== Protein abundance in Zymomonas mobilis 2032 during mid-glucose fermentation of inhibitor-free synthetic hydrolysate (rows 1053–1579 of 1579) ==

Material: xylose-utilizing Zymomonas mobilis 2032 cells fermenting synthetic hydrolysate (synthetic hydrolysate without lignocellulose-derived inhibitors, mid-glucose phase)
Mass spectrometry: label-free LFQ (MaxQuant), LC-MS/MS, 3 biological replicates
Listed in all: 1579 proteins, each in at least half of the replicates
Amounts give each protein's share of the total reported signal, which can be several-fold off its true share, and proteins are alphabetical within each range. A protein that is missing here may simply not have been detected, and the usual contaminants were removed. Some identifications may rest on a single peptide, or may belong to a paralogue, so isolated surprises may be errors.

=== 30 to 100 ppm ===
Gene	Protein name
accB	acetyl-CoA carboxylase complex biotin carboxyl carrier protein
aroK	Shikimate kinase
bioD	dethiobiotin synthase
bioF	8-amino-7-oxononanoate synthase
blaP	beta-lactamase
bolA1	BolA family protein
cca	polynucleotide adenylyltransferase
cheY	response regulator receiver protein
chvI	winged helix family two component transcriptional regulator
coaD	Phosphopantetheine adenylyltransferase
coaX	Type III pantothenate kinase
dnaQ	DNA polymerase III epsilon subunit
feoB	ferrous iron transport protein B
flgH	Flagellar L-ring protein
flhB	flagellar biosynthesis protein FlhB
fliI	flagellum-specific ATP synthase FliI
fliM	flagellar motor switch protein FliM
fliS	flagellar biosynthesis protein FliS
glxK	glycerate kinase
gntP	Gluconate permease
hemE	uroporphyrinogen decarboxylase
hemH	Ferrochelatase
holA	DNA polymerase III delta subunit
holB	DNA polymerase III subunit delta'
holC	DNA polymerase III chi subunit HolC
lipB	Octanoyltransferase
lolD	Lipoprotein-releasing system ATP-binding protein LolD
mcp	methyl-accepting chemotaxis sensory transducer
metW	putative methionine biosynthesis methylase MetW
mgtE	magnesium transporter
mnmG	tRNA uridine 5-carboxymethylaminomethyl modification enzyme MnmG
mreC	rod shape-determining protein MreC
murI	glutamate racemase
nagE	PTS system fructose subfamily IIA component
nifR3	putative tRNA dihydrouridine synthase
nlpD	lipoprotein NlpD
nth	endonuclease III
ntrC	Fis family sigma54-specific transcriptional regulator
ntrY	histidine kinase
oprB1	carbohydrate-selective porin OprB
parA	partition protein ParA
prmC	protein-(glutamine-N5) methyltransferase release factor-specific
queF	NADPH-dependent 7-cyano-7-deazaguanine reductase
ribD	riboflavin biosynthesis protein RibD
rlpA	rare lipoprotein A RlpA
rluD	Ribosomal large subunit pseudouridine synthase D
rnpA	ribonuclease P protein component
rpoN	RNA polymerase factor sigma-54
rsmG	Ribosomal RNA small subunit methyltransferase G
ruvA	Holliday junction branch migration complex subunit RuvA
sacC	Extracellular sucrase
secF	protein-export membrane protein SecF
shc	Squalene--hopene cyclase
ssuA	ABC transporter substrate-binding protein aliphatic sulfonates family SsuA
sufE	sulfur acceptor protein
tolA	Tol-Pal cell envelope complex membrane achoring protein TolA
tolC	TolC family type I secretion outer membrane protein
truA	tRNA pseudouridine synthase A
truB	tRNA pseudouridine synthase B
ubiB1	2-octaprenylphenol hydroxylase UbiB
uppS	Isoprenyl transferase
xerD	tyrosine recombinase XerD
xthA2	exodeoxyribonuclease III XthA
ZMO0028	restriction endonuclease
ZMO0031	TonB-dependent receptor
ZMO0060	Uncharacterized protein
ZMO0061	histidine acid phosphatase
ZMO0092	Uncharacterized protein
ZMO0197	1A family penicillin-binding protein
ZMO0208	GCN5-related N-acetyltransferase
ZMO0233	SnoaL-like domain-containing protein
ZMO0243	Uncharacterized protein
ZMO0266	Uncharacterized protein
ZMO0267	Aspartyl protease
ZMO0290	DUF445 domain-containing protein
ZMO0343	aminotransferase class IV
ZMO0480	histidine kinase
ZMO0495	TamB/DUF490 domain-containing protein
ZMO0496	outer membrane protein assembly factor
ZMO0505	Uncharacterized RNA pseudouridine synthase ZMO0505
ZMO0509	Uncharacterized protein
ZMO0561	TonB-dependent receptor plug domain
ZMO0571	MetI-like ABC transporter transmembrane protein
ZMO0597	Uncharacterized protein
ZMO0628	glycosyl transferase family 2
ZMO0659	HAD (haloacid dehalogenase)-superfamily subfamily IB hydrolase
ZMO0710	DUF2066 domain-containing protein
ZMO0746	DUF1058/SH3 domain-containing protein
ZMO0747	DUF3617 family protein
ZMO0754	sterol-binding domain protein
ZMO0777	MBL fold metallo-hydrolase
ZMO0785	Putative pre-16S rRNA nuclease
ZMO0860	ferredoxin
ZMO0893	beta-lactamase
ZMO0894	NERD (the nuclease-related domain) domain-containing protein
ZMO0922	helix-turn-helix domain-containing protein
ZMO0939	guanine deaminase
ZMO0940	MarR family transcriptional regulator
ZMO0941	NAD-dependent epimerase/dehydratase
ZMO0979	TonB-dependent receptor
ZMO1005	site-specific DNA-methyltransferase
ZMO1018	DUF140 domain-containing protein
ZMO1026	Uncharacterized protein
ZMO1042	DUF477 domain-containing protein
ZMO1094	metallo-beta-lactamase-like protein
ZMO1131	putative coenzyme Q-binding protein
ZMO1149	membrane-associated Zn-dependent metalloprotease
ZMO1174	surface antigen (D15)
ZMO1185	uracil-DNA glycosylase superfamily protein
ZMO1248	DUF3617 family protein
ZMO1273	amidohydrolase
ZMO1306	hemolysin A
ZMO1352	intergral membrane protein
ZMO1399	fatty acid hydroxylase
ZMO1402	iron-sulfur cluster assembly accessory protein
ZMO1406	alpha/beta hydrolase fold protein
ZMO1432	membrane protein component of efflux system
ZMO1447	conjugative transfer protein GumN
ZMO1461	aminoglycoside phosphotransferase
ZMO1473	Uncharacterized protein
ZMO1506	Uncharacterized protein
ZMO1554	16S rRNA (uracil(1498)-N(3))-methyltransferase
ZMO1561	short-chain dehydrogenase/reductase SDR
ZMO1563	DUF481 domain-containing protein
ZMO1603	putative protein tyrosine phosphatase
ZMO1728	Uncharacterized protein
ZMO1806	maltose O-acetyltransferase
ZMO1869	ribonuclease I-like protein
ZMO1872	DUF4230 domain-containing protein
ZMO1875	DUF1476 domain-containing protein
ZMO1877	glutamine cyclotransferase
ZMO1880	Uncharacterized protein
ZMO1950	aminotransferase
ZMO1969	Sel1 domain protein repeat-containing protein
ZMO2023	membrane-bound lytic murein transglycosylase MltA
ZMO2040	Sel1 domain protein repeat-containing protein
ZMOp33x018	bacterial bifunctional deaminase-reductase C-terminal domain-containing protein
ZMOp33x031	hypothetical protein
ZMOp36x038	hypothetical protein
ZMOp36x039	CobQ/CobB/MinD/ParA nucleotide binding domain protein
ZMOp39x009	putative partitioning protein ParA ATPase
ZMOp39x034	XRE family transcriptional regulator

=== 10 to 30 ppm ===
Gene	Protein name
amiA	N-acetylmuramoyl-L-alanine amidase
bioH	pimeloyl-[acyl-carrier protein] methyl ester esterase BioH
cccA2	class I cytochrome c
ccmC	cytochrome C assembly protein CcmC/CycZ
ccmE	Cytochrome c-type biogenesis protein CcmE
ccmF	cytochrome c-type biogenesis protein CcmF/NfrE
ccmG	thiol:disulfide oxidoreductase CcmG
ccmI	putative cytochrome c-type biogenesis protein CcmI/NrfG
cdd	cytidine deaminase
cdsA	phosphatidate cytidylyltransferase
cheA1	CheA signal transduction histidine kinase
cheA2	putative CheA signal transduction histidine kinase
cheR	CheR-type MCP methyltransferase
cls	cardiolipin synthetase
coaE	Dephospho-CoA kinase
dapA2	dihydrodipicolinate synthetase
ddh	2-hydroxyacid dehydrogenase homolog
dsbB	disulfide bond formation protein DsbB
dxs1	1-deoxy-D-xylulose-5-phosphate synthase 1
emrB	EmrB/QacA subfamily drug resistance transporter
feoA	FeoA family protein
fhuE	outer membrane receptor for ferric iron uptake
fixU	nitrogen fixation protein FixT/FixU
flgD	flagellar hook capping protein
flgG	flagellar basal-body rod protein FlgG
flgL	flagellin domain protein
flhA	flagellar biosynthesis protein FlhA
fliD	flagellar hook protein FliD
fliH	negative regulator of FliI ATPase
ftsE	cell division ATP-binding protein FtsE
ftsW	cell division protein FtsW
greB	transcription elongation factor GreB
grp	Glutamate uptake regulatory protein
hemN1	coproporphyrinogen III oxidase
hisC4	histidinol-phosphate aminotransferase HisC
hpnG	hopanoid-associated phosphorylase
kpsC	capsule polysaccharide biosynthesis protein
lexA	LexA repressor
lnt	apolipoprotein N-acyltransferase
lolC	lipoprotein releasing system transmembrane protein LolC/E family
lptF	LPS export ABC transporter permease LptF
lptG	LPS export ABC transporter permease LptG
miaA	tRNA dimethylallyltransferase
mscS1	mechanosensitive ion channel MscS
nadD	nicotinate-nicotinamide nucleotide adenylyltransferase
petC	cytochrome c1
pflA2	pyruvate formate-lyase 1-activating enzyme
phoC	Acid phosphatase
plsY	Glycerol-3-phosphate acyltransferase
priA	primosomal protein N'
pspB	phage shock protein B PspB
pspC	phage shock protein C PspC
pstA	phosphate ABC transporter inner membrane subunit PstA
racX	aspartate racemase
rlmH	Ribosomal RNA large subunit methyltransferase H
rnfB	electron transport complex RnfABCDGE type B subunit
rnfD	electron transport complex RnfABCDGE type D subunit
rnhB	Ribonuclease HII
rpfN	carbohydrate porin
ruvC	Crossover junction endodeoxyribonuclease RuvC
serA2	D-3-phosphoglycerate dehydrogenase
sldS	sorbitol dehydrogenase small subunit
sulP	sulphate transporter
tdsD	nitroreductase
trmD	tRNA (guanine-N(1)-)-methyltransferase
ybeY	Endoribonuclease YbeY
ZMO0011	RiboL-PSP-HEPN domain-containing protein
ZMO0026	Sel1 domain protein repeat-containing protein
ZMO0029	Sel1 domain protein repeat-containing protein
ZMO0036	DUF1491 domain-containing protein
ZMO0043	Nucleoside triphosphate pyrophosphatase
ZMO0101	NAD-dependent epimerase/dehydratase
ZMO0112	PepSY domain-containing protein
ZMO0116	BadM/Rrf2 family transcriptional regulator
ZMO0128	TonB-dependent receptor
ZMO0133	Sel1 domain protein repeat-containing protein
ZMO0156	Uncharacterized protein
ZMO0160	thioesterase superfamily protein
ZMO0175	Uncharacterized protein
ZMO0190	RpiR family transcriptional regulator
ZMO0192	putative Zn-dependent metallopeptidase
ZMO0222	DUF1330 domain-containing protein
ZMO0258	histidine kinase
ZMO0268	Uncharacterized protein
ZMO0281	TetR family transcriptional repressor of RND efflux transport system
ZMO0313	L-2-amino-thiazoline-4-carboxylic acid hydrolase-like protein
ZMO0315	C-type lysozyme inhibitor domain-containing protein
ZMO0325	Beta-barrel assembly complex subunit BamF
ZMO0331	DUF882 domain-containing protein
ZMO0345	endonuclease/exonuclease/phosphatase
ZMO0361	Transporter
ZMO0428	FeS assembly SUF system protein
ZMO0448	cell wall hydrolase SleB
ZMO0469	Uncharacterized protein
ZMO0471	LysR family transcriptional regulator
ZMO0494	Bcr/CflA subfamily drug resistance transporter
ZMO0500	AcrB/AcrD/AcrF family protein
ZMO0507	Protein ZMO0507
ZMO0513	putative type 2 phosphatidic acid phosphatase
ZMO0547	voltage-gated chloride channel protein
ZMO0548	signal transduction histidine kinase
ZMO0601	putative signal transduction histidine kinase
ZMO0653	AI-2E family transporter
ZMO0674	Cupin domain-containing protein
ZMO0681	CRISPR-associated helicase Cas3 family
ZMO0705	putative regulatory protein RecX
ZMO0711	ATPase involved in DNA replication initiation
ZMO0767	Uncharacterized protein
ZMO0774	LysR family transcriptional regulator
ZMO0800	ABC transporter related protein
ZMO0866	cation diffusion facilitator family transporter
ZMO0892	helicase c2
ZMO0895	Uncharacterized protein
ZMO0928	peptidase S58 DmpA
ZMO0952	SpoU type tRNA/rRNA methyltransferase
ZMO0956	ubiquinol-cytochrome c reductase iron-sulfur subunit
ZMO0981	ABC transporter ATP-binding protein
ZMO1010	DUF4186 domain-containing protein
ZMO1012	Uncharacterized protein
ZMO1057	GCN5-related N-acetyltransferase
ZMO1069	heat shock protein DnaJ domain protein
ZMO1101	TsaE (Threonylcarbamoyl adenosine biosynthesis protein) domain-containing protein
ZMO1102	histidine kinase
ZMO1129	Uncharacterized protein
ZMO1143	chloramphenicol acetyltransferase
ZMO1162	histidine kinase
ZMO1170	antibiotic biosynthesis monooxygenase
ZMO1207	carbon-nitrogen hydrolase
ZMO1215	Anti-sigma factor NepR domain-containing protein
ZMO1216	signal transduction histidine kinase
ZMO1232	glycosyl transferase family 1
ZMO1243	Uncharacterized protein ZMO1243
ZMO1265	DUF1847 domain-containing protein
ZMO1276	Uncharacterized protein
ZMO1295	organic radical activating enzyme
ZMO1324	HPr kinase
ZMO1390	Phosphatidate cytidylyltransferase
ZMO1414	tRNA(adenosine(37)-N6)-threonylcarbamoyltransferase complex dimerization subunit type 1 TsaB
ZMO1465	putative amino acid permease
ZMO1476	Uncharacterized protein
ZMO1477	Uncharacterized protein
ZMO1521	Uncharacterized protein
ZMO1527	multidrug efflux pump subunit AcrB
ZMO1547	transcriptional regulator TetR family
ZMO1579	alpha/beta hydrolase
ZMO1624	ATP-binding protein
ZMO1634	Smr domain-containing protein
ZMO1655	AhpC/TSA family antioxidant protein
ZMO1700	Uncharacterized protein
ZMO1735	glycosyl transferase family 1
ZMO1739	signal transduction histidine kinase LytS
ZMO1840	isochorismatase hydrolase
ZMO1854	transcriptional regulator GntR family with aminotransferase domain
ZMO1857	LysR family transcriptional regulator
ZMO1861	2-nitropropane dioxygenase NPD
ZMO1884	DUF208 domain-containing protein
ZMO1892	Lipoprotein
ZMO1920	Sulfur globule protein
ZMO1923	sulfatase
ZMO1932	Uncharacterized protein
ZMO1958	Uncharacterized protein
ZMO1960	Uncharacterized protein
ZMO1961	DUF2336 domain-containing protein
ZMO1975	ornithine cyclodeaminase
ZMO1983	SMP-30/Gluconolaconase/LRE domain-containing protein
ZMO1989	methylated-DNA--protein-cysteine methyltransferase
ZMO2007	DUF2155 domain-containing protein
ZMOp32x001	SIR2-like protein
ZMOp32x002	RelB or DinJ-like antitoxin
ZMOp32x005	hypothetical protein
ZMOp32x008	PIN domain protein
ZMOp32x009	SinI-like DNA-binding domain protein
ZMOp33x001	hypothetical protein
ZMOp33x006	acyl-CoA N-acyltransferase
ZMOp33x008	LysR family transcription regulator
ZMOp33x011	carbamoylase-type amidase
ZMOp33x019	LysR family transcription regulator
ZMOp33x029	Azospirillum phage Cd Gp10 family protein
ZMOp36x009	hypothetical protein
ZMOp36x029	Lambda repressor-like DNA-binding domain protein
ZMOp36x031	helix-turn-helix XRE super family protein
ZMOp36x032	hypothetical protein
ZMOp36x040	Arc-type ribbon-helix-helix
ZMOp39x004	hypothetical protein
ZMOp39x010	putative partitioning protein ParB
ZMOp39x030	hypothetical protein
ZMOp39x031	Alpha/Beta hydrolase fold

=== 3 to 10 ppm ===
Gene	Name
acpS	Holo-[acyl-carrier-protein] synthase
alkA	3-methyladenine DNA glycosylase/8-oxoguanine DNA glycosylase AlkA
amtB	ammonium transporter
birA	biotin--[acetyl-CoA-carboxylase] ligase
ccmA	Cytochrome c biogenesis ATP-binding export protein CcmA
cheD	Probable chemoreceptor glutamine deamidase CheD
clcA	chloride channel core
cydB	cytochrome d ubiquinol oxidase subunit II
cytB	cytochrome b
dhfrIII	dihydrofolate reductase region
fepC	ferric enterobactin transport ATP-binding protein FepC
fldA	flavodoxin
flgC	flagellar basal-body rod protein FlgC
flgF	flagellar basal-body rod protein FlgF
fliF	flagellar M-ring protein FliF
fliL	flagellar basal body-associated protein FliL
fliP	flagellar biosynthesis protein FliP
folK	2-amino-4-hydroxy-6- hydroxymethyldihydropteridine pyrophosphokinase
hpnB	hopene-associated glycosyltransferase HpnB
hutG2	N-formylglutamate amidohydrolase
ispZ	septation protein IspZ
lgt	Phosphatidylglycerol--prolipoprotein diacylglyceryl transferase
lptC	LPS export ABC transporter LptC
motA2	flagellar motor protein MotA
motB2	flagellar motor protein MotB
nifA	nif-specific transcriptional activator NifA
nifH	Nitrogenase iron protein
nifX	nitrogen fixation protein NifX
ntrX	Fis family transcriptional regulator
panB1	3-methyl-2-oxobutanoate hydroxymethyltransferase 1
pflA1	pyruvate-formate lyase-activating enzyme RflA
prfB	peptide chain release factor 2
pspD	putative peripheral inner membrane phage shock protein pspD
pspF	Fis family sigma54-specific transcriptional acivator
pssA	CDP-diacylglycerol--serine O-phosphatidyltransferase
pstC	phosphate ABC transporter inner membrane subunit PstC
radC	DNA repair protein RadC
recF	DNA replication and repair protein RecF
recR	Recombination protein RecR
rfnE	electron transport complex RnfABCDGE type E subunit
rnhA	Ribonuclease H
rpe	ribulose-phosphate 3-epimerase
rraA	ribonuclease activity regulator RraA family
rseC	positive regulator of sigma E RseC/MucC
sacB	Levansucrase
sdhC	succinate dehydrogenase (SQR) cytochrome b subunit
sdhD	succinate dehydrogenase (SQR) hydrophobic subunit
tatB	Sec-independent protein translocase protein TatB
tdk	Thymidine kinase
ubiA	4-hydroxybenzoate polyprenyl transferase UbiA
ung1	uracil-DNA glycosylase
ung2	uracil-DNA glycosylase
uvrC	UvrABC system protein C
yacG	DNA gyrase inhibitor YacG
yfeJ	glutamine amidotransferase class-I
ZMO0033	putative zinc- or iron-chelating domain-containing protein
ZMO0044	Sel1 domain protein repeat-containing protein
ZMO0050	LysR family transcriptional regulator
ZMO0087	Uncharacterized protein
ZMO0131	metallophosphoesterase
ZMO0132	Sel1 domain protein repeat-containing protein
ZMO0250	response regulator receiver protein
ZMO0296	tRNA-specific adenosine deaminase
ZMO0301	PepSY-associated TM helix domain protein
ZMO0302	aryl-sulfate sulfotransferase
ZMO0319	WGR domain protein
ZMO0336	heat shock protein DnaJ domain protein
ZMO0349	UPF0301 protein ZMO0349
ZMO0398	Uncharacterized protein
ZMO0401	diguanylate cyclase/phosphodiesterase
ZMO0406	ABC-2 type transporter
ZMO0413	YggT family protein
ZMO0422	BadM/Rrf2 family transcriptional regulator
ZMO0436	MAPEG (Membrane Associated Proteins in Eicosanoid and Glutathione metabolism) family protein
ZMO0446	membrane bound O-acyl transferase MBOAT family protein
ZMO0447	Uncharacterized protein
ZMO0477	Uncharacterized protein
ZMO0481	Uncharacterized protein
ZMO0484	MgtC/SapB transporter
ZMO0502	Uncharacterized protein
ZMO0581	major facilitator superfamily transporter
ZMO0588	Lipopolysaccharide assembly protein A domain-containing protein
ZMO0590	Colicin V production protein
ZMO0595	Uncharacterized protein
ZMO0606	flagellar rod assembly protein/muramidase FlgJ
ZMO0665	YnbE family lipoprotein
ZMO0680	CRISPR-associated protein Cas1
ZMO0688	putative auxin efflux carrier
ZMO0699	Uncharacterized protein
ZMO0744	Transporter
ZMO0822	Uncharacterized protein
ZMO0877	Uncharacterized protein
ZMO0925	cold-shock DNA-binding domain protein
ZMO0947	glycosyl transferase family 2
ZMO0950	GCN5-related N-acetyltransferase
ZMO0972	hopanoid biosynthesis associated glycosyl transferase protein HpnI
ZMO0975	Conserved hypothetical membrane spanning protein
ZMO0978	periplasmic binding protein
ZMO0983	type 1 ABC transporter solute-binding subunit
ZMO0988	DUF465 domain-containing protein
ZMO1080	Uncharacterized protein
ZMO1169	BadF/BadG/BcrA/BcrD type ATPase
ZMO1176	histidine kinase
ZMO1206	LysR family transcriptional regulator
ZMO1213	Uncharacterized protein
ZMO1296	Uncharacterized protein
ZMO1304	DUF1790 domain-containing protein
ZMO1316	polysaccharide biosynthesis protein
ZMO1337	Putative quercetin 2,3-dioxygenase ZMO1337
ZMO1380	AraC family transcriptional regulator
ZMO1413	ribosomal-protein-alanine N-acetyltransferase
ZMO1428	diacylglycerol kinase catalytic region
ZMO1440	Porin domain-containing protein
ZMO1448	Uncharacterized protein
ZMO1456	LysE family translocator
ZMO1463	TonB-dependent receptor
ZMO1497	amino acid/polyamine transporter
ZMO1512	ABC transporter related protein
ZMO1533	Acid-resistance membrane protein
ZMO1545	heat shock protein DnaJ domain protein
ZMO1567	aminoglycoside phosphotransferase
ZMO1568	TonB-dependent receptor
ZMO1591	ABC transporter permease
ZMO1607	septum formation initiator
ZMO1628	PepSY-associated TM helix domain-containing protein
ZMO1631	TonB-dependent siderophore receptor
ZMO1633	DUF2628 domain-containing protein
ZMO1639	integral membrane protein MviN
ZMO1660	Rap1a immunity protein domain-containing protein
ZMO1665	peptidase M23
ZMO1670	Uncharacterized protein
ZMO1672	Uncharacterized protein
ZMO1680	extensin family protein
ZMO1697	HxlR family transcriptional regulator
ZMO1711	AI-2E family transporter
ZMO1729	DUF2794 domain-containing protein
ZMO1752	Lipoprotein
ZMO1777	CDP-glycerol:poly(Glycerophosphate) glycerophosphotransferase
ZMO1784	Uncharacterized protein
ZMO1786	Uncharacterized protein
ZMO1793	LysR family transcriptional regulator
ZMO1821	SIR2 family protein
ZMO1838	TOBE domain protein
ZMO1848	iron ABC transporter permease
ZMO1860	putative Ccc1 family vacuolar ion transporter
ZMO1919	thiol-disulfide isomerase
ZMO1946	short-chain dehydrogenase/reductase SDR
ZMO1947	RidA (reactive intermediate/imine deaminase A) family protein
ZMO1948	YbaK/prolyl-tRNA synthetase associated family protein
ZMO1974	LysR family transcriptional regulator ArgP
ZMO1997	CopD family protein
ZMO2005	ATP synthase FoF1 assembly protein I
ZMO2006	preprotein translocase SecE subunit
ZMO2009	DUF465 domain-containing protein
ZMO2010	hypothetical protein
ZMO2026	Uncharacterized protein
ZMO2033	XRE family transcriptional regulator
ZMOp32x007	Ca2+-dependent phosphoinositide phospholipase C
ZMOp32x018	putative IS4/IS5 family transposase
ZMOp32x021	MazF toxin
ZMOp33x005	Vibrio phage ICP1 Orf50 family protein
ZMOp33x017	carboxymuconolactone decarboxylase-like protein
ZMOp33x024	IS4-like transposase
ZMOp33x027	relaxosome protein TraY
ZMOp33x037	cro/C1-type transcriptional repressor
ZMOp33x038	Lambda repressor-like transcriptional regulator
ZMOp36x011	tail sheath protein
ZMOp36x012	tail tube protein
ZMOp36x018	hypothetical protein
ZMOp36x027	hypothetical protein
ZMOp36x030	toxin HigB-like
ZMOp36x037	abortive infection system protein AbiD/AbiF-like protein
ZMOp36x044	bacteriophage P2 GpN major capsid
ZMOp39x005	RelB antitoxin/Antitoxin DinJ family toxin
ZMOp39x006	YafQ-like toxin
ZMOp39x016	ABC transporter permease
ZMOp39x020	hypothetical protein
ZMOp39x021	death on curing (Doc) protein
ZMOp39x033	hypothetical protein
zrp	HTH-type transcriptional regulator Zrp

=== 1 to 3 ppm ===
Gene	Protein name
marR	MarR family transcriptional regulator
pbrR	MerR family transcriptional regulator
thiE2	thiamine monophosphate synthase
ZMO0223	putative auto-transporter adhesin head GIN domain
ZMO0456	ferredoxin
ZMO0566	major facilitator superfamily transporter
ZMO0815	Uncharacterized protein
ZMO1196	major facilitator superfamily transporter
ZMO1426	DNA repair protein RadC
ZMO1438	AsnC family transcriptional regulator
ZMO1467	ABC-2 type transporter
ZMO1587	Uncharacterized protein
ZMO1691	YihY/virulence factor BrkB family protein
ZMO1769	Lipoprotein
ZMO1804	amino acid permease-associated region
ZMO2021	DUF2474 domain-containing protein
ZMOp33x036	ribonuclease toxin BrnT of type II toxin-antitoxin system
ZMOp39x025	ParG family protein